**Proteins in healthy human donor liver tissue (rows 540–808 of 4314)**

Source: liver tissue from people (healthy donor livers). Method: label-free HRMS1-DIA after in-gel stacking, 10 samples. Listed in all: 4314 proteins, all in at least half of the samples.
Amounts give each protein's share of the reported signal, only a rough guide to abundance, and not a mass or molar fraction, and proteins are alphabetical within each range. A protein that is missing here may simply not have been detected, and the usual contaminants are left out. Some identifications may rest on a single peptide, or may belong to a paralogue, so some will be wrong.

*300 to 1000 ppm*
  AADAC
  ACOX1
  ANP32B
  ATP5MG
  CAPZB
  CERS2
  CLTCL1
  COMT
  COPB2
  COPG1
  CTSZ
  ENO3
  GCDH
  GCLC
  GSTZ1
  H1-0
  H6PD
  IGHG1
  ISOC2
  IVD
  LSS
  MLEC
  MYH11
  PCCA
  PGK2
  PKM
  PNP
  PPA1
  PTGES3
  QDPR
  RAB5A
  RAB7A
  RPL17
  SEC23A
  SERPINA4
  SLC25A1
  SLC25A10
  SLC25A11
  SLC39A14
  STT3A
  TF
  TTC38
  UGT1A6
  VDAC3
  XRCC5

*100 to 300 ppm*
  A2M
  AARS1
  AASS
  ACACB
  ACSL5
  ACSM5
  ACSS3
  ADK
  AGMAT
  AGXT2
  AHNAK
  AIMP2
  AKR7A2
  ALDOA
  AMDHD1
  ANXA1
  ANXA7
  AP1B1
  AP2A1
  AP2A2
  APCS
  APOB
  ARAF
  ARF6
  ARHGAP18
  ARHGDIA
  ARPC1A
  ARPC1B
  ASGR1
  ASGR2
  ASPDH
  ATL3
  ATP2A2
  ATP5MJ
  BCKDHB
  BDH2
  BGN
  C1QBP
  C4A
  CAND1
  CAP1
  CAPZA1
  CARHSP1
  CCDC25
  CCT4
  CCT7
  CCT8
  CDC42
  CFL2
  CKAP4
  CLIC1
  COL6A1
  COL6A3
  COPA
  COPB1
  COPE
  COPS4
  COQ5
  CORO1C
  COX5B
  CPT1A
  CS
  CSRP1
  CYB5R1
  CYP2B6
  CYP4F2
  DBI
  DBT
  DDX21
  DDX5
  DEFA1/DEFA3
  DHRS1
  DHRS7
  DLD
  DUSP10
  DYNC1LI2
  ECHDC1
  ECHDC3
  EIF3A
  EIF5
  EIF5A
  EPRS1
  ERG28
  ERGIC1
  ERO1A
  ETHE1
  FARSA
  FECH
  FKBP5
  FLNA
  G6PC1
  GALE
  GALT
  GAMT
  GFPT1
  GGH
  GLOD4
  GLYATL1
  GNB2
  GPX1
  GUSB
  GYS2
  HDGF
  HINT1
  HLA-A
  HMGCS1
  HNRNPD
  HPX
  IARS2
  IMMT
  ISOC1
  ITGB1
  KYNU
  LACTB
  LCP1
  LGALS4
  LRPPRC
  LTF
  MBL2
  MLYCD
  MPC2
  MVK
  MYDGF
  MYO1B
  NACA
  NANS
  NAPA
  NARS1
  NDUFB10
  NDUFB11
  NDUFS3
  NDUFV1
  NPEPL1
  NPEPPS
  NPM1
  OGDH
  ORM1
  OSTC
  PAICS
  PCYT2
  PDIA5
  PECR
  PFKL
  PGM5
  PITPNB
  POLD1
  PON3
  PRKAR1A
  PRKAR2A
  PRKDC
  PRPS1
  PSMA2
  PSMB1
  PSMB3
  PSMB4
  PSMC1
  PSMC2
  PSMC5
  PSMD12
  PSMD13
  PSMD2
  PSMD6
  PSME1
  PXMP2
  QPRT
  RAB11B
  RAB2A
  RBP4
  RDH11
  RFC2
  RGN
  RMDN3
  RPL10
  RPL19
  RPL21
  RPL23
  RPL23A
  RPL28
  RPL34
  RPL35
  RPL35A
  RPS14
  RPS27L
  RPS5
  RTN3
  RTN4
  SBDS
  SEC23B
  SEC31A
  SEC61B
  SEPTIN7
  SERPINA3
  SFPQ
  SLC25A15
  SLC25A4
  SLC2A2
  SLC37A4
  SNRPE
  SPR
  SPTBN1
  STAT3
  STEAP3
  STIP1
  STOM
  SUCLA2
  SUCLG1
  TAGLN
  TALDO1
  TCP1
  TFG
  TMED9
  TMEM109
  TMEM256
  TPM4
  TPT1
  TRIM56
  UBE2N
  UGGT1
  UROC1
  USO1
  VARS1
  VKORC1
  WARS1
  XPNPEP1